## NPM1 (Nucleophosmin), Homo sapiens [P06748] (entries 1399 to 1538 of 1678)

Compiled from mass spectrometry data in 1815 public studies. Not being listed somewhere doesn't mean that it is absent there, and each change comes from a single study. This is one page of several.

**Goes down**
day 20 of HC3X differentiation vs day 0 undifferentiated — human induced pluripotent stem cells undergoing hepatogenic differentiation — 3.2× (n=4)
ionizing radiation-induced senescence vs proliferating cells — human hTERT RPE-1 retinal pigment epithelial cells — 1.9× (n=4)
induced hepatocytes vs iPSCs, both control — induced hepatocytes differentiated from human iPSCs in culture vs human induced pluripotent stem cells — 2.2× (n=5)
Ngn2-induced neurons (18 days) vs hiPSCs — human hiPSC-derived Ngn2-induced neurons vs human hiPSCs — 3.3× (n=2)
day 1 vs day 0 of neuronal differentiation — H9 human embryonic stem cells differentiating into induced neurons by NGN2 induction — 1.3× (n=2)
day 2 vs day 0 of neuronal differentiation — H9 human embryonic stem cells differentiating into induced neurons by NGN2 induction — 1.7× (n=2)
day 4 vs day 0 of neuronal differentiation — H9 human embryonic stem cells differentiating into induced neurons by NGN2 induction — 1.9× (n=2)
day 6 vs day 0 of neuronal differentiation — H9 human embryonic stem cells differentiating into induced neurons by NGN2 induction — 2.2× (n=2); this study has 3 more such comparisons
9 days of differentiation vs undifferentiated iPSCs — human iPSC-derived NGN2-induced glial-free excitatory neurons (igNeurons) differentiated from iPSCs — 2.2× (n=3)
day 40 neurons vs undifferentiated iPSCs — human iPSC-derived NGN2-induced glial-free excitatory neurons (igNeurons) differentiated from iPSCs — 6.7× (n=3)
day 7 of neuronal induction vs undifferentiated iPSCs — human iPSC-derived cells carrying doxycycline-inducible NGN2, cultured feeder-free — 2.4× (n=3)
day 14 of neuronal induction vs undifferentiated iPSCs — human iPSC-derived cells carrying doxycycline-inducible NGN2, cultured feeder-free — 2.7× (n=3)
day 60 vs day 5 of maturation, wild type — human iPSC-derived cardiomyocytes — 3.9× (n=3)
day 60 vs day 5 of maturation, cTnC D65A mutant — human iPSC-derived cardiomyocytes — 3.2× (n=3)
iPSC-derived endothelial cells (day 21) vs undifferentiated iPSCs — human iPSC-derived endothelial cells vs human induced pluripotent stem cells — 2.4× (n=3)
day 17 of differentiation vs day 0 — human induced pluripotent stem cells differentiated into keratinocytes in culture — 2.6× (n=5)
day 9 of differentiation vs day 0 iPSCs — human Ff-I01 iPSCs differentiated into hepatocyte-like cells in 2D culture — 1.6× (n=3)
day 11 of differentiation vs day 0 iPSCs — human Ff-I01 iPSCs differentiated into hepatocyte-like cells in 2D culture — 2.1× (n=3)
day 13 of differentiation vs day 0 iPSCs — human Ff-I01 iPSCs differentiated into hepatocyte-like cells in 2D culture — 1.6× (n=3)
day 17 of differentiation vs day 0 iPSCs — human Ff-I01 iPSCs differentiated into hepatocyte-like cells in 2D culture — 1.6× (n=2)
day 21 of differentiation vs day 0 iPSCs — human Ff-I01 iPSCs differentiated into hepatocyte-like cells in 2D culture — 1.7× (n=3)
basal-out suspension culture vs Matrigel culture, both in differentiation medium for 6 days — human jejunal enteroids derived from adult stem cells — 1.5× (n=4)
apical-out suspension culture vs Matrigel culture, both in differentiation medium for 6 days — human jejunal enteroids derived from adult stem cells — 1.7× (n=4)
MYLIP knockdown vs non-targeting control — lysosomes isolated by Lyso-IP from human K562 CRISPRi cells (total lysosomal extract) — 1.4× (n=3)
ATP6V1E1 knockdown vs non-targeting control — lysosomes isolated by Lyso-IP from human K562 CRISPRi cells (total lysosomal extract) — 2× (n=3)
differentiation day 3 (72 h) vs proliferating myoblasts (day -1) — immortalized human KM155C25 skeletal muscle satellite cells — 1.9× (n=3)
differentiation day 4 (96 h) vs proliferating myoblasts (day -1) — immortalized human KM155C25 skeletal muscle satellite cells — 2.1× (n=3)
hepatocellular carcinoma vs intrahepatic cholangiocarcinoma on normal liver — fresh-frozen tumour tissue from patients with liver or bile duct cancers — 2× (n=6)
day 15 of differentiation vs day 0, wild type — human LUHMES cells differentiated towards neurons in culture — 2.9× (n=3)
CL1-5 cell line vs CL1-0 cell line — membrane proteins from human lung adenocarcinoma cell lines — 2.5× (n=3)
TGF-β1 (10 days) vs untreated — human MCF10A cells — 1.3× (n=2)
ruxolitinib vs untreated, both in hypoxia (1% O2) — mitochondria isolated from human MCF-7 cells — 1.5×
long-term estrogen-deprived (LTED) cells in their own estrogen-free medium vs parental cells in normal medium — human MCF7 breast cancer cells — 1.5× (n=3)
palbociclib (7 days) vs DMSO, in serum-containing medium — human MDA-MB-231 breast cancer cells — 2× (n=2)
palbociclib (7 days) vs DMSO, serum-free medium for the last 24 h — human MDA-MB-231 breast cancer cells — 1.6× (n=3)
MDA-MB-231 triple-negative breast cancer cells vs non-tumorigenic MCF-10A cells — human MDA-MB-231 breast cancer cells vs human MCF-10A breast epithelial cells — 2.1× (n=9)
differentiation time point 10 vs time point 1 — human iPSC-derived patterned motor neurons — 2× (n=2)
differentiation medium vs proliferation medium — immortalized human skeletal muscle cells (7304.1 line) in differentiation medium vs immortalized human skeletal muscle cells (7304.1 line) in proliferation medium — 1.6× (n=3)
neural progenitor cells vs pluripotent stem cells — neural progenitor cells differentiated from human induced pluripotent stem cells vs human induced pluripotent stem cells — 1.6× (n=6)
3D neurosphere culture vs 2D monolayer culture — iPSC-derived neural stem cells from human donors — 1.8× (n=5)
day 21 neural stem cells vs day 0 iPSCs — 3D neural stem cell spheroids derived from human SBAD2 iPSCs by neural induction vs human SBAD2 induced pluripotent stem cells — 2× (n=5)
5 uM brequinar (7 days) vs DMSO — human PaTu-8902 pancreatic cancer cells — 1.6× (n=3)
PC3 prostate cancer cells vs benign RWPE-1 cells, both in MEM — human PC3 prostate cancer cells vs human RWPE-1 benign prostate epithelial cells — 2× (n=3)
hypoxia (1% O2, 24 h) vs normoxia (20% O2, 24 h) — primary proximal tubular epithelial cells cultured from human kidney — 1.3× (n=3)
STAU1 knockdown vs control — human RD embryonal rhabdomyosarcoma cells — 1.7× (n=3)
day 3 vs day 0 of neuronal induction, 2D culture — human ReNcell neural stem cells differentiated into neurons — 1.5× (n=2)
day 8 vs day 0 of neuronal induction, 2D culture — human ReNcell neural stem cells differentiated into neurons — 2.2× (n=2)
day 18 vs day 0 of neuronal induction, 2D culture — human ReNcell neural stem cells differentiated into neurons — 2.3× (n=2)
day 3 vs day 0 of neuronal induction, 3D culture — human ReNcell neural stem cells differentiated into neurons — 1.6× (n=2); this study has 2 more such comparisons
palbociclib 6 days vs 2 days — human RPE1 cells arrested in G1 with palbociclib — 1.5× (n=3)
retinoic acid in 3% FBS for 6 days vs undifferentiated — human SH-SY5Y neuroblastoma cells — 1.7× (n=3)
2 days after wounding vs 1 day after wounding — full-thickness skin biopsies from leg wounds of healthy older adults — 1.8× (n=14)
500 nM decitabine vs untreated — human SKOV3-IP1 ovarian cancer cells — 1.6× (n=3)
SW620 vs SW480 cells — human SW620 colorectal adenocarcinoma cells vs human SW480 colorectal adenocarcinoma cells — 1.3× (n=3)
Sertoli cell only syndrome vs obstructive azoospermia with normal spermatogenesis — formalin-fixed paraffin-embedded testis biopsies from men with azoospermia — 1.5× (n=9)
TA shRNA knockdown vs no knockdown, both with doxycycline for 9 days — human WaGa Merkel cell carcinoma cells — 1.5× (n=3)
aging vs control — human WI-38 fibroblast cells — 1.6×

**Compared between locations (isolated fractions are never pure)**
embryonal carcinoma cells vs foreskin fibroblasts — Homo sapiens — 2.8× higher (n=3)
late vs early endosomes, infected without amphotericin B — Homo sapiens A549 cells — 2.3× lower (n=3)
primary adipocytes vs stromal vascular fraction — Homo sapiens — 1.6× lower (n=7)
anion exchange late peak vs protein extract — guanidine-HCl extracts of thoracic aortic aneurysm tissue from patients — 2.6× higher (n=3)
anion exchange early peak vs protein extract — guanidine-HCl extracts of thoracic aortic aneurysm tissue from patients — 7.9× higher (n=3)
anion exchange late peak vs early peak — guanidine-HCl extracts of thoracic aortic aneurysm tissue from patients — 2.8× lower (n=3)
heparin cation exchange peak vs protein extract — guanidine-HCl extracts of thoracic aortic aneurysm tissue from patients — 2.6× lower (n=4)
density fraction 4 (endo-lysosomal-enriched EVs) vs fraction 1 (plasma membrane-enriched EVs) — extracellular vesicles isolated by density gradient from postmortem brain tissue of individuals with Alzheimer's disease — 2.2× lower (n=8)
density fraction 8 vs fraction 1 — extracellular vesicles isolated by density gradient from postmortem brain tissue of individuals with Alzheimer's disease — 3.8× lower (n=5)
immune-enriched vs tumor-enriched cellular neighborhood — archival FFPE triple-negative breast cancer tissue, laser-microdissected cellular neighborhoods — 2.2× lower (n=4)
CAF secretome vs colorectal cancer cell secretome — Homo sapiens culture medium — 1.4× lower (n=9)
P1 subpopulation vs unfractionated bulk sEVs — Homo sapiens cardiac progenitor cells extracellular vesicles — 3.1× lower (n=4)
P1 vs P2 subpopulation — small extracellular vesicles from human cardiac progenitor cell cultures, SEC-separated — 2× lower (n=4)
nucleus vs cytosol, resting cells — Homo sapiens CD4+ T cells — 3.6× higher (n=3)
nucleus vs cytoplasm in mock-infected cells — Homo sapiens cultured cells — 21× higher (n=4)
exomeres vs extracellular vesicle pellet, 2D culture — conditioned medium of human DiFi colorectal cancer cells — 5.9× higher (n=3)
supermeres vs extracellular vesicle pellet, 2D culture — conditioned medium of human DiFi colorectal cancer cells — 6.1× higher (n=3)
embryonic stem cells vs foreskin fibroblasts — Homo sapiens — 2.1× higher (n=3)
FOXJ1-positive vs FOXJ1-negative epithelium — laser-microdissected epithelial cells from human fallopian tube lesions and high-grade serous carcinoma — 1.7× lower (n=25)
fibroblasts vs embryonic stem cells — Homo sapiens — 1.7× lower (n=3)
fibroblastic foci vs IPF alveoli — laser-capture microdissected formalin-fixed lung tissue from humans — 1.8× higher (n=12)
fibroblasts vs iPSCs — Homo sapiens — 1.8× lower (n=3)
foreskin fibroblasts vs H9 embryonic stem cells — Homo sapiens — 1.6× lower (n=3)
foreskin fibroblasts vs HS980 embryonic stem cells — Homo sapiens — 1.5× lower (n=3)
nuclear vs cytoplasmic fraction, mock-infected — Homo sapiens foreskin fibroblasts — 27× higher (n=3)
plasma membrane vs crude membrane in hCMEC/D3 cells — Homo sapiens hCMEC/D3 cells — 2× lower (n=3)
plasma membrane vs whole cell lysate — Homo sapiens HEK293 cells — 7× lower (n=3)
nuclear fraction vs cytoplasmic fraction — Homo sapiens HEK293F cells — 3× higher (n=4)
HLE cells vs PH5CH hepatocytes — Homo sapiens — 1.9× higher (n=3)
HUVECs vs iPSCs — Homo sapiens — 3.2× lower (n=3)
hiPS cells vs HEK293 cells, both carrying inducible KRAB-dCas9 — Homo sapiens — 1.6× higher (n=3)
neurites vs somata, wild-type ZNF804A — Homo sapiens iPSC-derived cortical neurons — 1.9× lower (n=5)
100,000 g pellet vs 10,000 g pellet — extracellular vesicles from conditioned medium of human Jurkat cells — 2.1× lower (n=3)
KURAMOCHI vs OVSAHO cells — Homo sapiens — 1.6× lower (n=6)
CD44-negative GLAST-negative oligodendrocyte-like cells vs CD44-positive GLAST-positive astrocyte-like cells — sorted cells of the IDH1-mutant astrocytoma-derived line LGG275 after growth factor withdrawal — 1.6× higher (n=3)
low-density vs normal-density neutrophils, both after surgery — Homo sapiens — 2.4× higher (n=4)
blood vessels vs alveoli — laser-microdissected formalin-fixed paraffin-embedded lung sections from people with idiopathic pulmonary fibrosis — 2.1× higher (n=3)
MoVes vs small EVs — extracellular vesicles from human MDA-MB-231 breast cancer cells — 5.9× lower (n=3)
monocytes vs CD8+ T cells — Homo sapiens — 2.7× lower (n=4)
extracellular vesicle fraction vs soluble factor fraction — serum-free conditioned medium of human MRC5 lung fibroblasts — 3.9× lower (n=5)
nucleus vs whole cell input — human neural stem cells — 2× higher (n=4)
nucleus vs cytosol — human neural stem cells — 2.2× higher (n=4)
stroma vs tumor epithelium — Homo sapiens — 3× lower (n=15)
RKO cells vs iPSCs — Homo sapiens — 1.4× lower (n=3)
tumor cell compartment vs stroma compartment, primary tumor — Homo sapiens — 5.6× higher (n=12)
spinal cord vs cerebral cortex — formalin-fixed paraffin-embedded mid-gestation human fetal brain tissue (14-16 gestational weeks) — 2× lower (n=6)
small extracellular vesicles vs cell lysate — human SW480 colorectal cancer cells — 95× lower (n=3)
large extracellular vesicles vs cell lysate — human SW480 colorectal cancer cells — 40× lower (n=3)
small membrane-bound remnants vs cell lysate — human SW480 colorectal cancer cells — 3.5× lower (n=3)
large extracellular vesicles vs cell lysate — human SW620 colorectal cancer cells — 320× lower (n=3)
small membrane-bound remnants vs cell lysate — human SW620 colorectal cancer cells — 10× lower (n=3)
extruded nanovesicles vs whole cell lysate — Homo sapiens trophectoderm stem cells — 4× lower (n=5)
extracellular vesicles vs whole cell lysate — Homo sapiens trophectoderm stem cells — 14× lower (n=6)

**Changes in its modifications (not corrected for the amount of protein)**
K141 acetylation (P06748): MS-275 (3 µM, 24 h) vs untreated — human HAP1 cells — 1.4× lower (n=3)
K141 acetylation (P06748): HDAC3 knockout with catalytically inactive HDAC3 vs wild type — human HAP1 cells — 2.5× higher (n=3)
K141 acetylation (P06748): KANSL2 knockout vs wild type — human JJN3 multiple myeloma cells — 1.5× higher (n=4)
K150 acetylation (P06748): HDAC3 knockout with catalytically inactive HDAC3 vs wild type — human HAP1 cells — 1.9× higher (n=3)
K157 acetylation (P06748): HDAC3 knockout with catalytically inactive HDAC3 vs wild type — human HAP1 cells — 2.5× higher (n=3)
K202 acetylation (P06748): HDAC3 knockout with catalytically inactive HDAC3 vs wild type — human HAP1 cells — 2× higher (n=3)
K202 acetylation (P06748): KANSL2 knockout vs wild type — human JJN3 multiple myeloma cells — 1.3× higher (n=4)
K202 ubiquitination (diGly remnant on lysine) (P06748): CCNF knockout vs wild type — human SH-SY5Y cells — 1.7× lower (n=4)
K206 acetylation (P06748): HDAC3 knockout with catalytically inactive HDAC3 vs wild type — human HAP1 cells — 2.4× higher (n=3)
K206 acetylation (P06748): KANSL2 knockout vs wild type — human JJN3 multiple myeloma cells — 1.5× higher (n=4)
K212 acetylation (P06748): HDAC3 knockout with catalytically inactive HDAC3 vs wild type — human HAP1 cells — 1.9× higher (n=3)
K212 acetylation (P06748): KANSL2 knockout vs wild type — human JJN3 multiple myeloma cells — 1.3× higher (n=4)
K215 acetylation (P06748): HDAC3 knockout with catalytically inactive HDAC3 vs wild type — human HAP1 cells — 2.1× higher (n=3)
K223 acetylation (P06748): KANSL2 knockout vs wild type — human JJN3 multiple myeloma cells — 1.4× higher (n=4)
K229 acetylation (P06748): HDAC3 knockout with catalytically inactive HDAC3 vs wild type — human HAP1 cells — 2.6× higher (n=3)
K24 acetylation (P06748): HDAC3 knockout with catalytically inactive HDAC3 vs wild type — human HAP1 cells — 2.5× higher (n=3)
K248 acetylation (P06748): HDAC3 knockout with catalytically inactive HDAC3 vs wild type — human HAP1 cells — 2.2× higher (n=3)
K250 acetylation (P06748): HDAC3 knockout with catalytically inactive HDAC3 vs wild type — human HAP1 cells — 2× higher (n=3)
K257 acetylation (P06748): HDAC3 knockout with catalytically inactive HDAC3 vs wild type — human HAP1 cells — 1.9× higher (n=3)
K267 acetylation (P06748): HDAC3 knockout with catalytically inactive HDAC3 vs wild type — human HAP1 cells — 3× higher (n=3)
K27 acetylation (P06748): HDAC3 knockout with catalytically inactive HDAC3 vs wild type — human HAP1 cells — 2.3× higher (n=3)
K273 acetylation (P06748): HDAC3 knockout with catalytically inactive HDAC3 vs wild type — human HAP1 cells — 2.2× higher (n=3)
K32 acetylation (P06748): HDAC3 knockout with catalytically inactive HDAC3 vs wild type — human HAP1 cells — 1.9× higher (n=3)
K73 acetylation (P06748): HDAC3 knockout with catalytically inactive HDAC3 vs wild type — human HAP1 cells — 2.1× higher (n=3)
S10 phosphorylation (P06748): 10% serum (10 min) vs untreated — human cardiac myocytes (HCM) in culture — 1.9× lower (n=4)
S10 phosphorylation (P06748): USP7 inhibitor (2 h) vs untreated — human retinal pigment epithelial cells — 1.9× lower (n=3)
S10 phosphorylation (P06748): USP7 inhibitor (4 h) vs untreated — human retinal pigment epithelial cells — 2× lower (n=2)
S125 phosphorylation (P06748): osimertinib-resistant AZR4 vs sensitive parental, both DMSO-treated — human H1975 lung adenocarcinoma cells — 1.5× higher (n=3)
S125 phosphorylation (P06748): monkeypox virus infection (24 h) vs mock — human foreskin fibroblast HFF-1 cells — 1.5× lower (n=5)
S125 phosphorylation (P06748): USP7 inhibitor (2 h) vs untreated — human retinal pigment epithelial cells — 1.5× lower (n=3)